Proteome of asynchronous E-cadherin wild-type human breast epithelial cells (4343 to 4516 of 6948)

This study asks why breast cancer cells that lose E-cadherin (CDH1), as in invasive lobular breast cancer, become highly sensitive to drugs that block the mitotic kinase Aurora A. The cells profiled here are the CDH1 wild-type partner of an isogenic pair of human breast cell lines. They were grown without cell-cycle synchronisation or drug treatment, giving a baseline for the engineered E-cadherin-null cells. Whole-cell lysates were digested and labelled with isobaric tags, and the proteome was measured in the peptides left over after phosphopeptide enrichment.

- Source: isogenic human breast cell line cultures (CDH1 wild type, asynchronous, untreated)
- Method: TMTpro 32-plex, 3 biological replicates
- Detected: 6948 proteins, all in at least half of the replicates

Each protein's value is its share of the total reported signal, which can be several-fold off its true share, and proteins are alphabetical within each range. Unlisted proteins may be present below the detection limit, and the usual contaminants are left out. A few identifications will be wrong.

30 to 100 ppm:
gene,protein
AAMDC,Mth938 domain-containing protein
ACTR8,Actin-related protein 8
ADIPOR1,Adiponectin receptor protein 1
AGPAT5,1-acyl-sn-glycerol-3-phosphate acyltransferase epsilon
AHCYL2,Adenosylhomocysteinase 3
AIRIM,AFG2-interacting ribosome maturation factor
ANKRD13A,Ankyrin repeat domain-containing protein 13A
ARFIP2,Arfaptin-2
ARHGAP27,Rho GTPase-activating protein 27
ARL2BP,ADP-ribosylation factor-like protein 2-binding protein
ARL4A,ADP-ribosylation factor-like protein 4A
ARRB2,Beta-arrestin-2
ATAD5,ATPase family AAA domain-containing protein 5
ATP6AP1,V-type proton ATPase subunit S1
BCKDK,Branched-chain alpha-ketoacid dehydrogenase kinase
BOD1,Biorientation of chromosomes in cell division protein 1
BTBD2,BTB/POZ domain-containing protein 2
CARD10,Caspase recruitment domain-containing protein 10
CCDC124,Coiled-coil domain-containing protein 124
CCDC25,Coiled-coil domain-containing protein 25
CCDC59,Thyroid transcription factor 1-associated protein 26
CCNT1,Cyclin-T1
CD81,CD81 antigen
CEP76,Centrosomal protein of 76 kDa
CEP95,Centrosomal protein of 95 kDa
CHAC2,Glutathione-specific gamma-glutamylcyclotransferase 2
CHD6,Chromodomain-helicase-DNA-binding protein 6
CLCC1,Chloride channel CLIC-like protein 1
CLIP2,CAP-Gly domain-containing linker protein 2
CLOCK,Circadian locomoter output cycles protein kaput
CMSS1,Protein CMSS1
COASY,Bifunctional coenzyme A synthase
CTBP2,C-terminal-binding protein 2
DCAF5,DDB1- and CUL4-associated factor 5
DCUN1D5,DCN1-like protein 5
DDA1,DET1- and DDB1-associated protein 1
DNAJB4,DnaJ homolog subfamily B member 4
DNAJC1,DnaJ homolog subfamily C member 1
DNAJC15,DnaJ homolog subfamily C member 15
DNAJC5,DnaJ homolog subfamily C member 5
DNTTIP1,Deoxynucleotidyltransferase terminal-interacting protein 1
DRAP1,Dr1-associated corepressor
EEF2K,Eukaryotic elongation factor 2 kinase
EIF2AK3,Eukaryotic translation initiation factor 2-alpha kinase 3
ENDOD1,Endonuclease domain-containing 1 protein
EPB41L1,Band 4.1-like protein 1
FAM107B,Protein FAM107B
FAM118A,Protein FAM118A
FBXO30,F-box only protein 30
FBXO38,F-box only protein 38
FIS1,Mitochondrial fission 1 protein
FLYWCH2,FLYWCH family member 2
FMNL2,Formin-like protein 2
FOS,Protein c-Fos
FRMD6,FERM domain-containing protein 6
GEMIN2,Gem-associated protein 2
GNB4,Guanine nucleotide-binding protein subunit beta-4
GORAB,RAB6-interacting golgin
GPALPP1,GPALPP motifs-containing protein 1
GPD1L,Glycerol-3-phosphate dehydrogenase 1-like protein
HAUS5,HAUS augmin-like complex subunit 5
HEXA,Beta-hexosaminidase subunit alpha
HSDL1,Inactive hydroxysteroid dehydrogenase-like protein 1
ID1,DNA-binding protein inhibitor ID-1
IFRD2,Interferon-related developmental regulator 2
IL1RAP,Interleukin-1 receptor accessory protein
IL6ST,Interleukin-6 receptor subunit beta
INPP4B,Inositol polyphosphate 4-phosphatase type II
IREB2,Iron-responsive element-binding protein 2
KDM6A,Lysine-specific demethylase 6A
KIF13A,Kinesin-like protein KIF13A
KMT2B,Histone-lysine N-methyltransferase 2B
LACTB,"Serine beta-lactamase-like protein LACTB, mitochondrial"
LGALS3,Galectin-3
LYPLA1,Acyl-protein thioesterase 1
LZTR1,Leucine-zipper-like transcriptional regulator 1
MAEA,E3 ubiquitin-protein transferase MAEA
MARK3,MAP/microtubule affinity-regulating kinase 3
MCL1,Induced myeloid leukemia cell differentiation protein Mcl-1
MCTS1,Malignant T-cell-amplified sequence 1
MEA1,Male-enhanced antigen 1
MEN1,Menin
METTL5,rRNA N(6)-adenosine-methyltransferase METTL5
MFAP1,Microfibrillar-associated protein 1
MLLT11,Protein AF1q
MPG,DNA-3-methyladenine glycosylase
MRGBP,MRG/MORF4L-binding protein
MRPL41,Large ribosomal subunit protein mL41
MRPS17,Small ribosomal subunit protein uS17m
MRPS23,Small ribosomal subunit protein mS23
MRPS28,Small ribosomal subunit protein bS1m
MRRF,"Ribosome-recycling factor, mitochondrial"
MSRA,Mitochondrial peptide methionine sulfoxide reductase
MST1R,Macrophage-stimulating protein receptor
MTFR1,Mitochondrial fission regulator 1
MTX3,Metaxin-3
MXRA7,Matrix-remodeling-associated protein 7
MYADM,Myeloid-associated differentiation marker
NDUFB3,NADH dehydrogenase [ubiquinone] 1 beta subcomplex subunit 3
NDUFB6,NADH dehydrogenase [ubiquinone] 1 beta subcomplex subunit 6
NDUFS7,"NADH dehydrogenase [ubiquinone] iron-sulfur protein 7, mitochondrial"
NEBL,Nebulette
NGDN,Neuroguidin
NHSL1,NHS-like protein 1
NOMO1,BOS complex subunit NOMO1
NOSIP,Nitric oxide synthase-interacting protein
NR2C2AP,Nuclear receptor 2C2-associated protein
NSMCE2,E3 SUMO-protein ligase NSE2
NUDCD3,NudC domain-containing protein 3
OSBP2,Oxysterol-binding protein 2
OVCA2,Esterase OVCA2
OXNAD1,Oxidoreductase NAD-binding domain-containing protein 1
P3H2,Prolyl 3-hydroxylase 2
PANK2,"Pantothenate kinase 2, mitochondrial"
PAPOLG,Poly(A) polymerase gamma
PCIF1,mRNA (2'-O-methyladenosine-N(6)-)-methyltransferase
PDF,"Peptide deformylase, mitochondrial"
PEX13,Peroxisomal membrane protein PEX13
PHRF1,PHD and RING finger domain-containing protein 1
PI4K2B,Phosphatidylinositol 4-kinase type 2-beta
PLPBP,Pyridoxal phosphate homeostasis protein
PNPLA8,Calcium-independent phospholipase A2-gamma
POLE3,DNA polymerase epsilon subunit 3
POLR2E,"DNA-directed RNA polymerases I, II, and III subunit RPABC1"
PRAG1,Inactive tyrosine-protein kinase PRAG1
PRPF18,Pre-mRNA-splicing factor 18
PSME3IP1,PSME3-interacting protein
PTPN3,Tyrosine-protein phosphatase non-receptor type 3
PUS3,tRNA pseudouridine(38/39) synthase
PWP1,Periodic tryptophan protein 1 homolog
RABEP2,Rab GTPase-binding effector protein 2
RANBP10,Ran-binding protein 10
RCL1,RNA 3'-terminal phosphate cyclase-like protein
RELL1,RELT-like protein 1
RNF181,E3 ubiquitin-protein ligase RNF181
RPS28,Small ribosomal subunit protein eS28
SCO2,"Protein SCO2 homolog, mitochondrial"
SDR39U1,Epimerase family protein SDR39U1
SEC14L1,SEC14-like protein 1
SENP5,Sentrin-specific protease 5
SHCBP1,SHC SH2 domain-binding protein 1
SHMT1,"Serine hydroxymethyltransferase, cytosolic"
SIN3B,Paired amphipathic helix protein Sin3b
SLC2A1,"Solute carrier family 2, facilitated glucose transporter member 1"
SMIM12,Small integral membrane protein 12
SMPD2,Sphingomyelin phosphodiesterase 2
SNRNP27,U4/U6.U5 small nuclear ribonucleoprotein 27 kDa protein
SNX12,Sorting nexin-12
SPRYD4,SPRY domain-containing protein 4
SRSF2,Serine/arginine-rich splicing factor 2
SRSF4,Serine/arginine-rich splicing factor 4
STAT2,Signal transducer and activator of transcription 2
STK38,Serine/threonine-protein kinase 38
TBC1D23,TBC1 domain family member 23
TCF3,Transcription factor E2-alpha
TDRP,Testis development-related protein
THOC5,THO complex subunit 5
TIMMDC1,"Complex I assembly factor TIMMDC1, mitochondrial"
TLE1,Transducin-like enhancer protein 1
TMEM259,Membralin
TOMM20,Mitochondrial import receptor subunit TOM20 homolog
TOR1A,Torsin-1A
TRMT11,tRNA (guanine(10)-N(2))-methyltransferase TRMT11
TTC7A,Tetratricopeptide repeat protein 7A
TWNK,Twinkle mtDNA helicase
UFC1,Ubiquitin-fold modifier-conjugating enzyme 1
UQCC1,Ubiquinol-cytochrome c reductase complex assembly factor 1
VANGL1,Vang-like protein 1
WDR47,WD repeat-containing protein 47
ZBTB7A,Zinc finger and BTB domain-containing protein 7A
ZDHHC13,Palmitoyltransferase ZDHHC13
ZFYVE21,Zinc finger FYVE domain-containing protein 21
ZMYM3,Zinc finger MYM-type protein 3
ZNF346,Zinc finger protein 346